# VAV3, Guanine nucleotide exchange factor VAV3 in Homo sapiens

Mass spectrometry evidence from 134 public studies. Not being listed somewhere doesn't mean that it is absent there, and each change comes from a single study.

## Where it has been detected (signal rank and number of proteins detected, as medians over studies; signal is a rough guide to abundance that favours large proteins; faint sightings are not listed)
THP-1 macrophages (Homo sapiens with Vaccinia virus) — no. 310 of 7200 (1 study)
T-ALL cells — no. 980 of 7500 (1 study)
iPSC-derived dopaminergic neurons — no. 1200 of 8800 (1 study)
OCI-Ly1 cells — no. 1200 of 7900 (1 study)
TEX cells — no. 1500 of 6800 (1 study)
blood platelets — no. 1200 of 3700 (2 studies, 1000 to 1400)
platelets — no. 1200 of 3500 (4 studies, 940 to 2100)
THP-1 macrophages — no. 1600 of 5200 (6 studies, 250 to 2600)
LOUCY cells — no. 1400 of 3600 (1 study)
Jurkat cells — no. 2000 of 6500 (13 studies, middle half 1500 to 2400)
breast — no. 2200 of 7300 (1 study)
NALM-6 cells — no. 2300 of 8100 (1 study)
blood neutrophils — no. 1700 of 4100 (5 studies, 1200 to 2100)
THP-1 cells (Homo sapiens with Mycobacterium marinum) — no. 1500 of 3100 (1 study)
NT2-D1 cells — no. 2000 of 5000 (1 study)
iPSC-derived neurons — no. 2600 of 8100 (3 studies, 2500 to 5500)
Kasumi-1 cells — no. 1900 of 4500 (3 studies, 1800 to 3000)
peripheral blood mononuclear cells — no. 2300 of 6300 (3 studies, 2200 to 4000)
CCRF-CEM cells — no. 1800 of 3600 (1 study)
PEER cells — no. 1700 of 3400 (1 study)
JJN-3 cells — no. 2800 of 8400 (1 study)
U-937 cells — no. 2400 of 6400 (3 studies, 970 to 3900)
THP-1 cells (Homo sapiens with Semliki Forest virus) — no. 2200 of 4900 (1 study)
MOLT-4 cells — no. 2600 of 6100 (1 study)
THP-1 cells — no. 2400 of 5100 (11 studies, middle half 2000 to 3100)
MEG-01 cells — no. 2900 of 7300 (2 studies, 2200 to 3600)
CD34+ hematopoietic stem/progenitor cells — no. 2900 of 7000 (1 study)
UT-7 cells — no. 2800 of 5900 (1 study)
HL-60 cells — no. 2800 of 5800 (2 studies, 1800 to 3800)
U1 cells (Homo sapiens with Human immunodeficiency virus 1) — no. 3100 of 6400 (1 study)
mobilized peripheral blood CD34+ cells — no. 3500 of 8300 (1 study)
prostate cancer cells — no. 3800 of 9600 (1 study)
BT-549 cells — no. 3400 of 7500 (1 study)
iPSC-derived microglia — no. 3100 of 6500 (1 study)
monocyte-derived macrophages — no. 3000 of 5800 (3 studies, 2400 to 3100)
dermal microvascular endothelial cells — no. 3200 of 6500 (1 study)
neutrophils — no. 2800 of 5000 (1 study)
ME-1 cells — no. 3000 of 5800 (1 study)
peripheral blood leukocytes — no. 2600 of 4100 (1 study)
SUM159PT cells — no. 3300 of 6400 (2 studies, 2600 to 4100)
KG-1 cells — no. 3300 of 6000 (1 study)
HEK293 Flp-In cells — no. 4000 of 8400 (1 study)
HEL92.1.7 cells — no. 3300 of 5800 (1 study)
iPSC-derived neuronal cells — no. 3800 of 7600 (1 study)
SKM-1 cells — no. 3400 of 6000 (1 study)
iPSC-derived macrophages — no. 3800 of 7200 (2 studies, 3400 to 4100)
leukemic stem/progenitor cells — no. 4000 of 7800 (1 study)
KG-1a cells — no. 3500 of 6000 (1 study)
RS4;11 cells — no. 3500 of 5800 (1 study)
PL-21 cells — no. 3600 of 5700 (1 study)
AML cells — no. 3600 of 5700 (2 studies, 2600 to 4600)
U2OS cells — no. 3900 of 6700 (1 study)
K562 cells — no. 4400 of 8300 (2 studies, 3800 to 5000)
GP2d cells — no. 3800 of 6200 (1 study)
bone marrow plasma cells — no. 3700 of 5900 (1 study)
MM6 cells — no. 3800 of 5900 (1 study)
MCF-7 cells — no. 4000 of 6000 (2 studies, 3300 to 4600)
KCNR cells — no. 4800 of 8700 (1 study)
articular chondrocytes — no. 4400 of 7200 (1 study)
iPSC-derived astrocytes (Homo sapiens with JC polyomavirus) — no. 4500 of 7600 (1 study)
2-cell embryo — no. 4100 of 6100 (1 study)
microglia — no. 4500 of 7200 (1 study)
germinal vesicle oocytes — no. 4100 of 6000 (1 study)
PLB-985 cells — no. 4100 of 5900 (1 study)
HEK293 cells — no. 4600 of 7600 (2 studies, 3300 to 6000)
HCT116 cells — no. 4300 of 6700 (1 study)
synovial membrane — no. 4500 of 7000 (1 study)
endothelial colony forming cells — no. 5000 of 8300 (1 study)
MV4-11 cells — no. 5000 of 8100 (2 studies, 3900 to 6100)
COR-L24 cells — no. 5100 of 8500 (1 study)
Merkel cell carcinoma xenograft tumor (Homo sapiens with Mus musculus) — no. 5800 of 11000 (1 study)
NCI-H929 cells — no. 5300 of 8500 (1 study)
induced pluripotent stem cells — no. 5400 of 8800 (2 studies, 4600 to 6300)
MOLM-13 cells — no. 5100 of 7600 (2 studies, 3700 to 6500)
embryonic stem cells — no. 5500 of 9000 (3 studies, 4300 to 6400)
induced neurons — no. 5100 of 7600 (3 studies, 2400 to 5600)
MM.1S cells — no. 5400 of 8300 (1 study)
HMy2.C1R cells — no. 5300 of 7700 (1 study)
SH-SY5Y cells — no. 6200 of 9400 (2 studies, 6000 to 6300)
SNU-C5 cells (Homo sapiens with Escherichia coli) — no. 6100 of 9100 (1 study)
embryoid bodies — no. 6300 of 9500 (1 study)
SK-MEL-28 cells — no. 7400 of 11000 (1 study)

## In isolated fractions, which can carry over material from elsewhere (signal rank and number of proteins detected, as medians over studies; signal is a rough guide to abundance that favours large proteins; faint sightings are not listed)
blood plasma, depleted of abundant proteins — no. 530 of 2200 (1 study)
BLaER1 cells, chromatin — no. 1000 of 4800 (1 study)

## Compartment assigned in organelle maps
nucleus — NCI-H1975 cells, HEK293 cells
cytosol, including cytoskeleton — NCI-H322 cells

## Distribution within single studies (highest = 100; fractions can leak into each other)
haematopoietic and lymphoid cancer cell lines 100, soft tissue cancer cell lines 32, central nervous system cancer cell lines 18, endometrium cancer cell lines 18, down to autonomic ganglia cancer cell lines 10
MCF7 cells 100, SK-BR-3 cells 55, HCC70 cells 50, LCC2 cells 34, down to BT-549 cells 26
HCC1419 cells 100, T47D cells 73, MCF7 cells 67, MDA-MB-157 cells 34, down to SUM149PT cells 16
MDA-MB-453 cells 100, HCC2157 cells 64, SUM185PE cells 55, HCC1599 cells 44, down to MDA-MB-231 cells 25
UT-7 cells 100, ME-1 cells 86, Kasumi-1 cells 82, SKM-1 cells 72, down to OCI-AML2 cells 13
RCH-ACV cells 100, Kasumi-2 cells 90, NALL-1 cells 77, RPMI-8402 cells 74, down to CCRF-SB cells 15
Jurkat cells 100, HEK293 cells 3, U2OS cells 2, RKO cells 2, down to MCF7 cells 1
fractions of DiFi cells: extracellular vesicles 100, heavy extracellular vesicles 13

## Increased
human 22Rv1 prostate cancer cells vs human RWPE-1 benign prostate epithelial cells; 22Rv1 prostate cancer cells vs benign RWPE-1 cells, both in MEM: quantified only in 22Rv1 (n=3)
human acute myeloid leukaemia cells; TGS1 knockdown vs control shRNA: 1.6× (n=3)
extracellular vesicles isolated from human amniotic fluid; term vs second trimester gestation: 4× (n=6)
surgically resected breast tissue from patients with triple-negative breast cancer; triple-negative breast tumor vs matched adjacent non-tumor tissue: 2.1× (n=9)
human hiPSC-derived Ngn2-induced neurons vs human hiPSCs; Ngn2-induced neurons (18 days) vs hiPSCs: 4.9× (n=2)
day-12 induced neurons derived from human H9 embryonic stem cells; Torin vs untreated, in quintuple ER-phagy receptor knockout: 1.4× (n=3)
human iPSC-derived cells carrying doxycycline-inducible NGN2, cultured feeder-free; day 7 of neuronal induction vs undifferentiated iPSCs: 1.8× (n=3)
human iPSC-derived cells carrying doxycycline-inducible NGN2, cultured feeder-free; day 14 of neuronal induction vs undifferentiated iPSCs: 2.4× (n=3)
human KOLF2.1J iPSCs differentiated into neurons in culture; day 7 of neuronal differentiation vs undifferentiated iPSCs: 2.5× (n=5)
human KOLF2.1J iPSCs differentiated into neurons in culture; day 10 of neuronal differentiation vs undifferentiated iPSCs: 4.8× (n=5)
human KOLF2.1J iPSCs differentiated into neurons in culture; day 14 of neuronal differentiation vs undifferentiated iPSCs: 5.4× (n=5)
human KOLF2.1J iPSCs differentiated into neurons in culture; day 21 of neuronal differentiation vs undifferentiated iPSCs: 6.1× (n=5)
human KOLF2.1J iPSCs differentiated into neurons in culture; day 28 of neuronal differentiation vs undifferentiated iPSCs: 4.9× (n=5)
human NGN3-inducible iPSC-derived neurons (NGN3m line) differentiated in culture; day 5 vs day 0 of doxycycline-induced NGN3 differentiation: quantified only in Day 5 (n=3)
human NGN3-inducible iPSC-derived neurons (NGN3m line) differentiated in culture; day 5 vs day 3 of doxycycline-induced NGN3 differentiation: quantified only in Day 5 (n=3)
human MO3.13 oligodendroglial cell line; PMA (96 h) vs untreated: quantified only in PMA 96 h (n=3)
human OCI-Ly8 diffuse large B cell lymphoma cells; EZH2 inhibitor vs DMSO: 1.5× (n=4)
human SU-DHL-6 diffuse large B cell lymphoma cells; DOT1L inhibitor plus EZH2 inhibitor vs DMSO: 1.5× (n=4)

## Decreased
primary B cells isolated from human peripheral blood and cultured; EBV infection (2 days) vs uninfected: 1.7× (n=3)
primary B cells isolated from human peripheral blood and cultured; EBV infection (4 days) vs uninfected: 5.7× (n=3)
primary B cells isolated from human peripheral blood and cultured; EBV infection (7 days) vs uninfected: 13× (n=3)
primary B cells isolated from human peripheral blood and cultured; EBV infection (14 days) vs uninfected: 15× (n=3)
primary B cells isolated from human peripheral blood and cultured; EBV infection (28 days) vs uninfected: 10× (n=3)
chromatin fraction of human BLaER1 cells; 24 h after induction vs uninduced, both DMSO vehicle: 2.4× (n=3)
human Calu-3 lung adenocarcinoma cells; ancestral SARS-CoV-2 (3 days) vs UV-inactivated ancestral virus: 1.5× (n=3)
human Calu-3 lung adenocarcinoma cells; ancestral SARS-CoV-2 (3 days) vs not infected: 1.6× (n=3)
human Calu-3 lung adenocarcinoma cells; alpha variant SARS-CoV-2 (3 days) vs not infected: 1.7× (n=3)
human Calu-3 lung adenocarcinoma cells; ancestral SARS-CoV-2 (7 days) vs UV-inactivated ancestral virus: 1.6× (n=3); this study has 2 more such comparisons
human HEK293 wild-type cells; hypoxia (1% O2, 1 week) vs normoxia (21% O2): 1.9× (n=3)
H9 human embryonic stem cells differentiating into induced neurons by NGN2 induction; day 2 vs day 0 of neuronal differentiation: 1.4× (n=2)
H9 human embryonic stem cells differentiating into induced neurons by NGN2 induction; day 4 vs day 0 of neuronal differentiation: 2× (n=2)
H9 human embryonic stem cells differentiating into induced neurons by NGN2 induction; day 6 vs day 0 of neuronal differentiation: 1.5× (n=2)
day-12 induced neurons derived from human H9 embryonic stem cells; FAM134A/B/C, TEX264 and CCPG1 quintuple knockout vs wild type: 1.3× (n=3)
human Ff-I01 iPSCs differentiated into hepatocyte-like cells in 2D culture; day 9 of differentiation vs day 0 iPSCs: 7.6× (n=3)
human Ff-I01 iPSCs differentiated into hepatocyte-like cells in 2D culture; day 11 of differentiation vs day 0 iPSCs: 8.9× (n=3)
human Ff-I01 iPSCs differentiated into hepatocyte-like cells in 2D culture; day 13 of differentiation vs day 0 iPSCs: 9.2× (n=3)
human Ff-I01 iPSCs differentiated into hepatocyte-like cells in 2D culture; day 21 of differentiation vs day 0 iPSCs: 11× (n=3)
extracellular vesicles secreted by human MOLM-14 acute myeloid leukemia cells; 100 nM crenolanib vs DMSO control: 1.3× (n=3)
human NCI-H1944 lung adenocarcinoma cells; IFN-γ (24 h) vs no IFN-γ, both with PTP4A1 siRNA: 1.6× (n=3)
human NCI-H1944 lung adenocarcinoma cells; IFN-γ (48 h) vs no IFN-γ, both with PTP4A1 siRNA: 1.6× (n=3)
human ReNcell neural stem cells differentiated into neurons; day 3 vs day 0 of neuronal induction, 2D culture: 2× (n=2)
human ReNcell neural stem cells differentiated into neurons; day 8 vs day 0 of neuronal induction, 2D culture: 1.9× (n=2)
human SW1222 colorectal cancer cells; hypoxia vs normoxia, both at pH 6.4: 2× (n=3)
human SW1222 colorectal cancer cells; acidic pH 6.4 vs pH 7.4, both in hypoxia: 1.9× (n=3)
tissue-engineered human veins; reconditioning with whole blood vs decellularized: 1.3× (n=15)

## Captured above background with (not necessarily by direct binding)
pull-downs from a mixed lysate of human Jurkat, MCF-7, MV4-11 and SK-N-BE2 cells; DDR1 pY484 phosphopeptide pull-down vs blocked beads: 20× (n=14, technical repeats)

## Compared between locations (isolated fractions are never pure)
Homo sapiens CD4+ T cells; nucleus vs cytosol, resting cells: 3.6× lower (n=3)
Homo sapiens CD4+ T cells; membrane/organelle fraction vs cytosol, resting cells: 2.6× lower (n=3)
conditioned medium of human DiFi colorectal cancer cells; exomeres vs extracellular vesicle pellet, 2D culture: quantified only in EV pellet 2D (n=3)
conditioned medium of human DiFi colorectal cancer cells; supermeres vs extracellular vesicle pellet, 2D culture: quantified only in EV pellet 2D (n=3)
conditioned medium of human DiFi colorectal cancer cells grown in a 3D hollow-fiber bioreactor; heavy EVs vs small EVs: 3.3× lower (n=4)
conditioned medium of human DiFi colorectal cancer cells grown in a 3D hollow-fiber bioreactor; non-vesicular fraction vs small EVs: quantified only in Small EVs (n=4)
extracellular vesicles from conditioned medium of human Jurkat cells; 100,000 g pellet vs 10,000 g pellet: 3.5× higher (n=3)

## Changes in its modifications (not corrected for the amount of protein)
S567 phosphorylation (Q9UKW4): human BL-2 Burkitt lymphoma cells; 30 min anti-IgM stimulation vs unstimulated, both with DMSO solvent: 11× higher (n=2)
S786 phosphorylation (Q9UKW4): human BL-2 Burkitt lymphoma cells; 30 min anti-IgM stimulation vs unstimulated, both with DMSO solvent: 3.4× higher (n=2)
S786 phosphorylation (Q9UKW4): human BT-474 cells; 10% serum (10 min) vs untreated: 4.7× higher (n=4)
S786 phosphorylation (Q9UKW4): CMAS knockout THP-1 macrophages stimulated with LPS; lipid-tethered Siglec-9 glycopolypeptide vs vehicle, both with LPS for 5 min: 2.4× higher (n=3)
Y265 phosphotyrosine (Q9UKW4): washed blood platelets from healthy adult volunteers; CRP-XL (10 µg/ml, 5 min) vs resting: quantified only in CRP-XL activated (n=5)
Y706 phosphotyrosine (Q9UKW4): washed blood platelets from healthy adult volunteers; CRP-XL (10 µg/ml, 5 min) vs resting: 3.9× higher (n=5)